Plasmodium falciparum DNA-directed RNA polymerases I, II, and III subunit RPABC4, putative (PF3D7_1342700)

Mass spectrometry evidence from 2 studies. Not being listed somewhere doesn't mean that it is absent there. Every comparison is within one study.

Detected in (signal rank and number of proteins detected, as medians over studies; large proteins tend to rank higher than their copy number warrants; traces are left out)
  cultured cells | no. 2300 of 4200 (1 study)
  gametocytes | no. 2500 of 4300 (1 study)
  asexual blood stage (Plasmodium falciparum with Homo sapiens) | no. 3000 of 5900 (1 study)